Title: rps3p (30S ribosomal protein S3) in Nitrososphaera viennensis [A0A060HGH8]

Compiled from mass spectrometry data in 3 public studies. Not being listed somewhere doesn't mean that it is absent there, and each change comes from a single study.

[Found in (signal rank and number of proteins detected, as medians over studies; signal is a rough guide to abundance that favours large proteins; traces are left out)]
  cultured cells  no. 110 of 1100 (2 studies, 93 to 120)

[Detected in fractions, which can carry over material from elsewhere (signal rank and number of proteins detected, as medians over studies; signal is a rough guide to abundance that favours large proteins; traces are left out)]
  cultured cells, membranes  no. 40 of 530 (1 study)

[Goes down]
  0.1 mM vs 2 mM inorganic carbon, with catalase [Nitrososphaera viennensis strain EN76 cultures]: 1.6-fold (n=9)